Protein content of the wild-type embryonic mouse cardiac outflow tract (rows 1–390 of 6242)

The cardiac outflow tract is the embryonic structure that gives rise to the aortic valve and the ascending aorta. Here, outflow tracts were dissected from wild-type (Adamts5+/+) mouse embryos and their proteins were measured by label-free data-independent acquisition mass spectrometry.

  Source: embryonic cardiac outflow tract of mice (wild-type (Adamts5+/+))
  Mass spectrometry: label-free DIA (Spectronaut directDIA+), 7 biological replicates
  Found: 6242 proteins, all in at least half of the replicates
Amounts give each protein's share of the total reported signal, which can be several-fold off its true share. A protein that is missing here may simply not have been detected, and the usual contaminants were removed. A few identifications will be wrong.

gene	accession	description	share (%)
H4c1	P62806	Histone H4	5.7
Hbb-y	P02104	Hemoglobin subunit epsilon-Y2	1.5
Hba	P01942	Hemoglobin subunit alpha	1.3
Myh7	Q91Z83	Myosin-7	1.2
Gapdh	P16858	Glyceraldehyde-3-phosphate dehydrogenase	1.1
Myl4	P09541	Myosin light chain 4	0.95
Atp5f1b	P56480	ATP synthase F(1) complex catalytic subunit beta, mitochondrial	0.91
Vim	P20152	Vimentin	0.87
Hsp90ab1	P11499	Heat shock protein HSP 90-beta	0.85
Myl3	P09542	Myosin light chain 3	0.85
Eef1a1	P10126	Elongation factor 1-alpha 1	0.85
Atp5f1a	Q03265	ATP synthase F(1) complex subunit alpha, mitochondrial	0.78
Ldha	P06151	L-lactate dehydrogenase A chain	0.78
Myl2	P51667	Myosin regulatory light chain 2, ventricular/cardiac muscle isoform	0.62
Tpm1	P58771	Tropomyosin alpha-1 chain	0.6
Slc25a4	P48962	ADP/ATP translocase 1	0.59
Mif	P34884	Macrophage migration inhibitory factor	0.58
Hbz	P06467	Hemoglobin subunit zeta	0.52
Mdh2	P08249	Malate dehydrogenase, mitochondrial	0.47
Hnrnpa2b1	O88569	Heterogeneous nuclear ribonucleoproteins A2/B1	0.46
Ppia	P17742	Peptidyl-prolyl cis-trans isomerase A	0.43
Pkm	P52480	Pyruvate kinase PKM	0.41
Mdh1	P14152	Malate dehydrogenase, cytoplasmic	0.39
Pdia3	P27773	Protein disulfide-isomerase A3	0.37
Myh6	Q02566	Myosin-6	0.35
Idh2	P54071	Isocitrate dehydrogenase [NADP], mitochondrial	0.35
Aldoa	P05064	Fructose-bisphosphate aldolase A	0.34
Hspa8	P63017	Heat shock cognate 71 kDa protein	0.33
Pgk1	P09411	Phosphoglycerate kinase 1	0.33
Hspa5	P20029	Endoplasmic reticulum chaperone BiP	0.3
Hsp90b1	P08113	Endoplasmin	0.3
Rps14	P62264	Small ribosomal subunit protein uS11	0.3
Ywhaz	P63101	14-3-3 protein zeta/delta	0.29
Hnrnpu	Q8VEK3	Heterogeneous nuclear ribonucleoprotein U	0.29
Tnni1	Q9WUZ5	Troponin I, slow skeletal muscle	0.29
Tpi1	P17751	Triosephosphate isomerase	0.29
Actn2	Q9JI91	Alpha-actinin-2	0.28
Serpinh1	P19324	Serpin H1	0.28
Myl6	Q60605	Myosin light polypeptide 6	0.27
Rps3	P62908	Small ribosomal subunit protein uS3	0.27
Eef2	P58252	Elongation factor 2	0.26
Anxa5	P48036	Annexin A5	0.26
Hnrnpa3	Q8BG05	Heterogeneous nuclear ribonucleoprotein A3	0.26
Fbln5	Q9WVH9	Fibulin-5	0.26
Trap1	Q9CQN1	Heat shock protein 75 kDa, mitochondrial	0.25
H1-4	P43274	Histone H1.4	0.24
Prdx4	O08807	Peroxiredoxin-4	0.24
Cfl1	P18760	Cofilin-1	0.24
Aco2	Q99KI0	Aconitate hydratase, mitochondrial	0.24
Afp	P02772	Alpha-fetoprotein	0.24
Eno1	P17182	Alpha-enolase	0.24
Tagln2	Q9WVA4	Transgelin-2	0.23
Rack1	P68040	Small ribosomal subunit protein RACK1	0.23
Des	P31001	Desmin	0.23
Rps6	P62754	Small ribosomal subunit protein eS6	0.23
Pgam1	Q9DBJ1	Phosphoglycerate mutase 1	0.23
Rps18	P62270	Small ribosomal subunit protein uS13	0.23
Lgals1	P16045	Galectin-1	0.22
Rpl27a	P14115	Large ribosomal subunit protein uL15	0.22
Rpl7	P14148	Large ribosomal subunit protein uL30	0.22
Hbb-b1	P02088	Hemoglobin subunit beta-1	0.22
Nat10	Q8K224	RNA cytidine acetyltransferase	0.21
Cs	Q9CZU6	Citrate synthase, mitochondrial	0.21
Rpl13	P47963	Large ribosomal subunit protein eL13	0.21
H1-5	P43276	Histone H1.5	0.21
Eln	P54320	Elastin	0.2
Rpsa	P14206	Small ribosomal subunit protein uS2	0.2
Rpl31	P62900	Large ribosomal subunit protein eL31	0.2
Anxa6	P14824	Annexin A6	0.2
Prdx1	P35700	Peroxiredoxin-1	0.2
Dpysl3	Q62188	Dihydropyrimidinase-related protein 3	0.2
Tnnc1	P19123	Troponin C, slow skeletal and cardiac muscles	0.2
Rps16	P14131	Small ribosomal subunit protein uS9	0.2
Tnnt2	P50752	Troponin T, cardiac muscle	0.19
Rps25	P62852	Small ribosomal subunit protein eS25	0.19
Ywhae	P62259	14-3-3 protein epsilon	0.19
Ptma	P26350	Prothymosin alpha	0.19
Prdx2	Q61171	Peroxiredoxin-2	0.18
Hnrnpc	Q9Z204	Heterogeneous nuclear ribonucleoproteins C1/C2	0.18
Mtco2	P00405	Cytochrome c oxidase subunit 2	0.18
Hbb-bh1	P04444	Hemoglobin subunit beta-H1	0.18
Crip2	Q9DCT8	Cysteine-rich protein 2	0.18
Rpl22	P67984	Large ribosomal subunit protein eL22	0.18
Ran	P62827	GTP-binding nuclear protein Ran	0.17
Rps19	Q9CZX8	Small ribosomal subunit protein eS19	0.17
Atp5f1c	Q91VR2	ATP synthase F(1) complex subunit gamma, mitochondrial	0.17
Hsp90aa1	P07901	Heat shock protein HSP 90-alpha	0.17
Hspe1	Q64433	10 kDa heat shock protein, mitochondrial	0.17
Rpl15	Q9CZM2	Large ribosomal subunit protein eL15	0.17
Rps20	P60867	Small ribosomal subunit protein uS10	0.17
Hspa9	P38647	Stress-70 protein, mitochondrial	0.17
Atp5f1d	Q9D3D9	ATP synthase F(1) complex subunit delta, mitochondrial	0.16
Rps9	Q6ZWN5	Small ribosomal subunit protein uS4	0.16
Lmnb1	P14733	Lamin-B1	0.16
Cox7a2	P48771	Cytochrome c oxidase subunit 7A2, mitochondrial	0.16
Slc25a5	P51881	ADP/ATP translocase 2	0.16
Fus	P56959	RNA-binding protein FUS	0.16
Vdac1	Q60932	Non-selective voltage-gated ion channel VDAC1	0.16
Pfn1	P62962	Profilin-1	0.16
Fn1	P11276	Fibronectin	0.16
Hnrnpd	Q60668	Heterogeneous nuclear ribonucleoprotein D0	0.16
Anxa2	P07356	Annexin A2	0.16
Vdac2	Q60930	Non-selective voltage-gated ion channel VDAC2	0.15
Dstn	Q9R0P5	Destrin	0.15
Rpl19	P84099	Large ribosomal subunit protein eL19	0.15
Rpl6	P47911	Large ribosomal subunit protein eL6	0.15
Tmsb10	Q6ZWY8	Thymosin beta-10	0.15
Cox4i1	P19783	Cytochrome c oxidase subunit 4 isoform 1, mitochondrial	0.15
Rps8	P62242	Small ribosomal subunit protein eS8	0.15
Rpl5	P47962	Large ribosomal subunit protein uL18	0.15
Pdia6	Q922R8	Protein disulfide-isomerase A6	0.15
Igf2r	Q07113	Cation-independent mannose-6-phosphate receptor	0.15
Myl7	Q9QVP4	Myosin regulatory light chain 2, atrial isoform	0.15
Rps12	P63323	Small ribosomal subunit protein eS12	0.15
Atp5pd	Q9DCX2	ATP synthase peripheral stalk subunit d, mitochondrial	0.15
Nup85	Q8R480	Nuclear pore complex protein Nup85	0.14
Cct8	P42932	T-complex protein 1 subunit theta	0.14
Npm1	Q61937	Nucleophosmin	0.14
Ckb	Q04447	Creatine kinase B-type	0.14
Rps15a	P62245	Small ribosomal subunit protein uS8	0.14
Slc25a3	Q8VEM8	Solute carrier family 25 member 3	0.14
P4hb	P09103	Protein disulfide-isomerase	0.14
Rpl7a	P12970	Large ribosomal subunit protein eL8	0.14
Ncl	P09405	Nucleolin	0.14
Ttn	A2ASS6	Titin	0.14
Rpl26	P61255	Large ribosomal subunit protein uL24	0.14
Csrp3	P50462	Cysteine and glycine-rich protein 3	0.13
Cox5a	P12787	Cytochrome c oxidase subunit 5A, mitochondrial	0.13
Ldhb	P16125	L-lactate dehydrogenase B chain	0.13
Vcp	Q01853	Transitional endoplasmic reticulum ATPase	0.13
Atp1a1	Q8VDN2	Sodium/potassium-transporting ATPase subunit alpha-1	0.13
Rpl14	Q9CR57	Large ribosomal subunit protein eL14	0.13
Pebp1	P70296	Phosphatidylethanolamine-binding protein 1	0.13
Eif3e	P60229	Eukaryotic translation initiation factor 3 subunit E	0.13
Hnrnpab	Q99020	Heterogeneous nuclear ribonucleoprotein A/B	0.13
Rpl28	P41105	Large ribosomal subunit protein eL28	0.13
Got2	P05202	Aspartate aminotransferase, mitochondrial	0.13
Ndufa4	Q62425	Cytochrome c oxidase subunit NDUFA4	0.13
Flna	Q8BTM8	Filamin-A	0.13
Rpl30	P62889	Large ribosomal subunit protein eL30	0.13
Uqcrc1	Q9CZ13	Cytochrome b-c1 complex subunit 1, mitochondrial	0.13
Calr	P14211	Calreticulin	0.13
Pcbp1	P60335	Poly(rC)-binding protein 1	0.13
Atp5po	Q9DB20	ATP synthase peripheral stalk subunit OSCP, mitochondrial	0.13
Cltc	Q68FD5	Clathrin heavy chain 1	0.12
Rps23	P62267	Small ribosomal subunit protein uS12	0.12
Rps4x	P62702	Small ribosomal subunit protein eS4	0.12
Hnrnpk	P61979	Heterogeneous nuclear ribonucleoprotein K	0.12
Hspb1	P14602	Heat shock protein beta-1	0.12
Rpl36	P47964	Large ribosomal subunit protein eL36	0.12
Tagln	P37804	Transgelin	0.12
Fkbp1a	P26883	Peptidyl-prolyl cis-trans isomerase FKBP1A	0.12
Ppib	P24369	Peptidyl-prolyl cis-trans isomerase B	0.12
Rps21	Q9CQR2	Small ribosomal subunit protein eS21	0.12
Rplp2	P99027	Large ribosomal subunit protein P2	0.12
Fabp3	P11404	Fatty acid-binding protein, heart	0.12
Ywhah	P68510	14-3-3 protein eta	0.12
Myh10	Q61879	Myosin-10	0.12
Hnrnpa1	P49312	Heterogeneous nuclear ribonucleoprotein A1	0.12
Rpl13a	P19253	Large ribosomal subunit protein uL13	0.12
Sdha	Q8K2B3	Succinate dehydrogenase [ubiquinone] flavoprotein subunit, mitochondrial	0.12
Srsf3	P84104	Serine/arginine-rich splicing factor 3	0.12
Ckm	P07310	Creatine kinase M-type	0.12
Rps3a	P97351	Small ribosomal subunit protein eS1	0.12
Hspd1	P63038	60 kDa heat shock protein, mitochondrial	0.12
Tgm2	P21981	Protein-glutamine gamma-glutamyltransferase 2	0.12
Gpi	P06745	Glucose-6-phosphate isomerase	0.12
Cct3	P80318	T-complex protein 1 subunit gamma	0.11
Rpl35	Q6ZWV7	Large ribosomal subunit protein uL29	0.11
Rplp0	P14869	Large ribosomal subunit protein uL10	0.11
Alb	P07724	Albumin	0.11
Rps13	P62301	Small ribosomal subunit protein uS15	0.11
Rpl8	P62918	Large ribosomal subunit protein uL2	0.11
Arpc4	P59999	Actin-related protein 2/3 complex subunit 4	0.11
Rps5	P97461	Small ribosomal subunit protein uS7	0.11
Rps7	P62082	Small ribosomal subunit protein eS7	0.11
Uqcrc2	Q9DB77	Cytochrome b-c1 complex subunit 2, mitochondrial	0.11
Rpl27	P61358	Large ribosomal subunit protein eL27	0.1
Hadhb	Q99JY0	Trifunctional enzyme subunit beta, mitochondrial	0.1
Atp2a2	O55143	Sarcoplasmic/endoplasmic reticulum calcium ATPase 2	0.1
Rpl4	Q9D8E6	Large ribosomal subunit protein uL4	0.1
Myl12b	Q3THE2	Myosin regulatory light chain 12B	0.1
Cox6b1	P56391	Cytochrome c oxidase subunit 6B1	0.1
Ywhab	Q9CQV8	14-3-3 protein beta/alpha	0.1
Sdhb	Q9CQA3	Succinate dehydrogenase [ubiquinone] iron-sulfur subunit, mitochondrial	0.099
Rpl24	Q8BP67	Large ribosomal subunit protein eL24	0.098
Flnc	Q8VHX6	Filamin-C	0.096
Rpl9	P51410	Large ribosomal subunit protein uL6	0.096
Mybpc3	O70468	Myosin-binding protein C, cardiac-type	0.096
Sfpq	Q8VIJ6	Splicing factor, proline- and glutamine-rich	0.094
Uba1	Q02053	Ubiquitin-like modifier-activating enzyme 1	0.094
Rpl18	P35980	Large ribosomal subunit protein eL18	0.093
Pdhb	Q9D051	Pyruvate dehydrogenase E1 component subunit beta, mitochondrial	0.093
Dpysl2	O08553	Dihydropyrimidinase-related protein 2	0.092
Srsf1	Q6PDM2	Serine/arginine-rich splicing factor 1	0.091
Acaa2	Q8BWT1	3-ketoacyl-CoA thiolase, mitochondrial	0.09
Rps2	P25444	Small ribosomal subunit protein uS5	0.09
Prdx6	O08709	Peroxiredoxin-6	0.09
Pola1	P33609	DNA polymerase alpha catalytic subunit	0.09
Bsg	P18572	Basigin	0.09
Cycs	P62897	Cytochrome c, somatic	0.089
Cog4	Q8R1U1	Conserved oligomeric Golgi complex subunit 4	0.089
Tpm4	Q6IRU2	Tropomyosin alpha-4 chain	0.089
Ptbp1	P17225	Polypyrimidine tract-binding protein 1	0.088
Wdr1	O88342	WD repeat-containing protein 1	0.088
Ube2n	P61089	Ubiquitin-conjugating enzyme E2 N	0.088
Prkcsh	O08795	Glucosidase 2 subunit beta	0.087
Rpl12	P35979	Large ribosomal subunit protein uL11	0.087
Rpl3	P27659	Large ribosomal subunit protein uL3	0.087
Rpl23a	P62751	Large ribosomal subunit protein uL23	0.087
Atp5mk	Q78IK2	ATP synthase F(0) complex subunit k, mitochondrial	0.086
Atp1b1	P14094	Sodium/potassium-transporting ATPase subunit beta-1	0.086
Ddx5	Q61656	Probable ATP-dependent RNA helicase DDX5	0.084
Phb1	P67778	Prohibitin 1	0.084
Vdac3	Q60931	Non-selective voltage-gated ion channel VDAC3	0.083
Arhgdia	Q99PT1	Rho GDP-dissociation inhibitor 1	0.083
Canx	P35564	Calnexin	0.083
Mtatp8	P03930	ATP synthase F(0) complex subunit 8	0.083
Ak1	Q9R0Y5	Adenylate kinase isoenzyme 1	0.082
Sptan1	P16546	Spectrin alpha chain, non-erythrocytic 1	0.082
Stmn1	P54227	Stathmin	0.081
Pgam2	O70250	Phosphoglycerate mutase 2	0.081
Ldb3	Q9JKS4	LIM domain-binding protein 3	0.081
Ndufs1	Q91VD9	NADH-ubiquinone oxidoreductase 75 kDa subunit, mitochondrial	0.081
Eef1d	P57776	Elongation factor 1-delta	0.081
Pabpc1	P29341	Polyadenylate-binding protein 1	0.08
Idh3a	Q9D6R2	Isocitrate dehydrogenase [NAD] subunit alpha, mitochondrial	0.08
Fry	E9Q8I9	Protein furry homolog	0.08
Rpl18a	P62717	Large ribosomal subunit protein eL20	0.08
Vcl	Q64727	Vinculin	0.079
Calu	O35887	Calumenin	0.079
Pygm	Q9WUB3	Glycogen phosphorylase, muscle form	0.078
Tcp1	P11983	T-complex protein 1 subunit alpha	0.078
Rpl38	Q9JJI8	Large ribosomal subunit protein eL38	0.078
Eef1g	Q9D8N0	Elongation factor 1-gamma	0.078
Ywhag	P61982	14-3-3 protein gamma	0.078
Csrp1	P97315	Cysteine and glycine-rich protein 1	0.078
Sorbs2	Q3UTJ2	Sorbin and SH3 domain-containing protein 2	0.077
Cox5b	P19536	Cytochrome c oxidase subunit 5B, mitochondrial	0.077
Slc2a1	P17809	Solute carrier family 2, facilitated glucose transporter member 1	0.077
Guf1	Q8C3X4	Translation factor Guf1, mitochondrial	0.077
Cct2	P80314	T-complex protein 1 subunit beta	0.077
Ywhaq	P68254	14-3-3 protein theta	0.077
Rpl17	Q9CPR4	Large ribosomal subunit protein uL22	0.076
Tardbp	Q921F2	TAR DNA-binding protein 43	0.076
Rpl11	Q9CXW4	Large ribosomal subunit protein uL5	0.075
Hmgb2	P30681	High mobility group protein B2	0.075
Tf	Q921I1	Serotransferrin	0.075
Mbnl1	Q9JKP5	Muscleblind-like protein 1	0.074
Rps28	P62858	Small ribosomal subunit protein eS28	0.074
Filip1	Q9CS72	Filamin-A-interacting protein 1	0.073
Acp1	Q9D358	Low molecular weight phosphotyrosine protein phosphatase	0.073
Stip1	Q60864	Stress-induced-phosphoprotein 1	0.073
Rpl36a	P83882	Large ribosomal subunit protein eL42	0.073
Pdlim3	O70209	PDZ and LIM domain protein 3	0.072
Msn	P26041	Moesin	0.072
Sptbn1	Q62261	Spectrin beta chain, non-erythrocytic 1	0.072
Set	Q9EQU5	Protein SET	0.072
Cyc1	Q9D0M3	Cytochrome c1, heme protein, mitochondrial	0.072
Got1	P05201	Aspartate aminotransferase, cytoplasmic	0.071
Acadm	P45952	Medium-chain specific acyl-CoA dehydrogenase, mitochondrial	0.071
Gnai2	P08752	Guanine nucleotide-binding protein G(i) subunit alpha-2	0.071
Marcks	P26645	Myristoylated alanine-rich C-kinase substrate	0.07
Khsrp	Q3U0V1	Far upstream element-binding protein 2	0.07
Ogdh	Q60597	2-oxoglutarate dehydrogenase complex component E1	0.07
Gsn	P13020	Gelsolin	0.069
Eif4a1	P60843	Eukaryotic initiation factor 4A-I	0.069
Rps27	Q6ZWU9	Small ribosomal subunit protein eS27	0.069
Fscn1	Q61553	Fascin	0.068
Cct5	P80316	T-complex protein 1 subunit epsilon	0.068
Hnrnpl	Q8R081	Heterogeneous nuclear ribonucleoprotein L	0.068
Dlg1	Q811D0	Disks large homolog 1	0.068
Acat1	Q8QZT1	Acetyl-CoA acetyltransferase, mitochondrial	0.068
Rpl23	P62830	Large ribosomal subunit protein uL14	0.068
Kpnb1	P70168	Importin subunit beta-1	0.068
Pygb	Q8CI94	Glycogen phosphorylase, brain form	0.067
Atp5f1e	P56382	ATP synthase F(1) complex subunit epsilon, mitochondrial	0.067
Banf1	O54962	Barrier-to-autointegration factor	0.066
Acadl	P51174	Long-chain specific acyl-CoA dehydrogenase, mitochondrial	0.066
Capzb	P47757	F-actin-capping protein subunit beta	0.066
Cct6a	P80317	T-complex protein 1 subunit zeta	0.066
Pdha1	P35486	Pyruvate dehydrogenase E1 component subunit alpha, somatic form, mitochondrial	0.066
Etfb	Q9DCW4	Electron transfer flavoprotein subunit beta	0.065
Ckap4	Q8BMK4	Cytoskeleton-associated protein 4	0.065
Hnrnpm	Q9D0E1	Heterogeneous nuclear ribonucleoprotein M	0.064
Ptges3	Q9R0Q7	Prostaglandin E synthase 3	0.064
Hmgb1	P63158	High mobility group protein B1	0.064
Clic1	Q9Z1Q5	Chloride intracellular channel protein 1	0.064
Ppp4r3b	Q922R5	Serine/threonine-protein phosphatase 4 regulatory subunit 3B	0.064
Srsf7	Q8BL97	Serine/arginine-rich splicing factor 7	0.064
Eno3	P21550	Beta-enolase	0.064
Cox6c	Q9CPQ1	Cytochrome c oxidase subunit 6C	0.064
Lmna	P48678	Prelamin-A/C	0.063
Rpl35a	O55142	Large ribosomal subunit protein eL33	0.063
Hnrnph1	O35737	Heterogeneous nuclear ribonucleoprotein H	0.063
Uqcrfs1	Q9CR68	Cytochrome b-c1 complex subunit Rieske, mitochondrial	0.063
Oat	P29758	Ornithine aminotransferase, mitochondrial	0.063
Psma4	Q9R1P0	Proteasome subunit alpha type-4	0.062
Anp32b	Q9EST5	Acidic leucine-rich nuclear phosphoprotein 32 family member B	0.062
Paics	Q9DCL9	Bifunctional phosphoribosylaminoimidazole carboxylase/phosphoribosylaminoimidazole succinocarboxamide synthetase	0.062
Atp5mf	P56135	ATP synthase F(0) complex subunit f, mitochondrial	0.061
Col1a1	P11087	Collagen alpha-1(I) chain	0.061
Rps10	P63325	Small ribosomal subunit protein eS10	0.061
H1-1	P43275	Histone H1.1	0.061
Serbp1	Q9CY58	SERPINE1 mRNA-binding protein 1	0.061
Srsf2	Q62093	Serine/arginine-rich splicing factor 2	0.06
Pgm1	Q9D0F9	Phosphoglucomutase-1	0.06
Ybx1	P62960	Y-box-binding protein 1	0.06
Nono	Q99K48	Non-POU domain-containing octamer-binding protein	0.06
Map4	P27546	Microtubule-associated protein 4	0.06
Rps26	P62855	Small ribosomal subunit protein eS26	0.059
Lamc1	P02468	Laminin subunit gamma-1	0.059
Adk	P55264	Adenosine kinase	0.059
Ahcy	P50247	Adenosylhomocysteinase	0.058
Ddost	O54734	Dolichyl-diphosphooligosaccharide--protein glycosyltransferase 48 kDa subunit	0.058
Psma6	Q9QUM9	Proteasome subunit alpha type-6	0.058
Gdi2	Q61598	Rab GDP dissociation inhibitor beta	0.058
Eef1b	O70251	Elongation factor 1-beta	0.058
Uqcrh	P99028	Cytochrome b-c1 complex subunit 6, mitochondrial	0.057
Pcbp2	Q61990	Poly(rC)-binding protein 2	0.057
Tpm2	P58774	Tropomyosin beta chain	0.057
Ranbp1	P34022	Ran-specific GTPase-activating protein	0.057
Myh9	Q8VDD5	Myosin-9	0.057
Prmt1	Q9JIF0	Protein arginine N-methyltransferase 1	0.057
Pdia4	P08003	Protein disulfide-isomerase A4	0.057
Snrpd2	P62317	Small nuclear ribonucleoprotein Sm D2	0.056
Pa2g4	P50580	Proliferation-associated protein 2G4	0.056
Rpl10a	P53026	Large ribosomal subunit protein uL1	0.056
Atp5me	Q06185	ATP synthase F(0) complex subunit e, mitochondrial	0.056
Hspg2	Q05793	Basement membrane-specific heparan sulfate proteoglycan core protein	0.056
Nme2	Q01768	Nucleoside diphosphate kinase B	0.056
Hspa4	Q61316	Heat shock 70 kDa protein 4	0.056
Fkbp3	Q62446	Peptidyl-prolyl cis-trans isomerase FKBP3	0.055
Psmb6	Q60692	Proteasome subunit beta type-6	0.055
Rpl32	P62911	Large ribosomal subunit protein eL32	0.055
Txn	P10639	Thioredoxin	0.055
Snrpd3	P62320	Small nuclear ribonucleoprotein Sm D3	0.055
Nedd4	P46935	E3 ubiquitin-protein ligase NEDD4	0.055
Tufm	Q8BFR5	Elongation factor Tu, mitochondrial	0.055
Atp5pb	Q9CQQ7	ATP synthase peripheral stalk subunit b, mitochondrial	0.055
Rps11	P62281	Small ribosomal subunit protein uS17	0.054
Elavl1	P70372	ELAV-like protein 1	0.054
Actn4	P57780	Alpha-actinin-4	0.054
Dlst	Q9D2G2	Dihydrolipoyllysine-residue succinyltransferase component of 2-oxoglutarate dehydrogenase complex, mitochondrial	0.054
Rcn1	Q05186	Reticulocalbin-1	0.054
Atp5pf	P97450	ATP synthase peripheral stalk subunit F6, mitochondrial	0.053
Akr1b1	P45376	Aldo-keto reductase family 1 member B1	0.053
Nme1	P15532	Nucleoside diphosphate kinase A	0.053
S100a11	P50543	Protein S100-A11	0.053
Cryab	P23927	Alpha-crystallin B chain	0.053
Gyg1	Q9R062	Glycogenin-1	0.052
Psmb1	O09061	Proteasome subunit beta type-1	0.052
Cct4	P80315	T-complex protein 1 subunit delta	0.052
U2af2	P26369	Splicing factor U2AF 65 kDa subunit	0.052
Nexn	Q7TPW1	Nexilin	0.051
Uchl1	Q9R0P9	Ubiquitin carboxyl-terminal hydrolase isozyme L1	0.051
Rdx	P26043	Radixin	0.05
Txndc5	Q91W90	Thioredoxin domain-containing protein 5	0.05
Syncrip	Q7TMK9	Heterogeneous nuclear ribonucleoprotein Q	0.05
Phb2	O35129	Prohibitin-2	0.05
Septin7	O55131	Septin-7	0.05
Tkt	P40142	Transketolase	0.05
Lrrc59	Q922Q8	Leucine-rich repeat-containing protein 59	0.05
Ctnna1	P26231	Catenin alpha-1	0.049
Ewsr1	Q61545	RNA-binding protein EWS	0.049
Zyx	Q62523	Zyxin	0.049
Dynll1	P63168	Dynein light chain 1, cytoplasmic	0.049
Copb2	O55029	Coatomer subunit beta'	0.049
Trim28	Q62318	Transcription intermediary factor 1-beta	0.049
Pgls	Q9CQ60	6-phosphogluconolactonase	0.049
Pcna	P17918	Proliferating cell nuclear antigen	0.049
C1qbp	O35658	Complement component 1 Q subcomponent-binding protein, mitochondrial	0.049
Erp29	P57759	Endoplasmic reticulum resident protein 29	0.049
Cap2	Q9CYT6	Adenylyl cyclase-associated protein 2	0.048
Uqcrb	Q9D855	Cytochrome b-c1 complex subunit 7	0.048
Tln1	P26039	Talin-1	0.048
Fubp1	Q91WJ8	Far upstream element-binding protein 1	0.047
Dync1h1	Q9JHU4	Cytoplasmic dynein 1 heavy chain 1	0.047
Matr3	Q8K310	Matrin-3	0.047
Slc25a11	Q9CR62	Mitochondrial 2-oxoglutarate/malate carrier protein	0.047
Eif2s1	Q6ZWX6	Eukaryotic translation initiation factor 2 subunit 1	0.047
Rcn3	Q8BH97	Reticulocalbin-3	0.047
Actn1	Q7TPR4	Alpha-actinin-1	0.047
Clta	O08585	Clathrin light chain A	0.047
Srm	Q64674	Spermidine synthase	0.046
Rrbp1	Q99PL5	Ribosome-binding protein 1	0.046
Auh	Q9JLZ3	Methylglutaconyl-CoA hydratase, mitochondrial	0.046
Ndufa13	Q9ERS2	NADH dehydrogenase [ubiquinone] 1 alpha subcomplex subunit 13	0.046
Clic4	Q9QYB1	Chloride intracellular channel protein 4	0.046
Cox7c	P17665	Cytochrome c oxidase subunit 7C, mitochondrial	0.046

Embryonic globins, hemoglobin epsilon-Y2 and zeta, rank near the top, reflecting primitive red cells in blood held in the tissue. Much of the rest of the top is heart muscle machinery, including ventricular and embryonic myosin light chains, Myh7 and slow skeletal troponin I, which is the troponin I isoform of the fetal heart. Glycolytic enzymes such as Gapdh, Ldha and Pkm rank alongside mitochondrial ATP synthase subunits.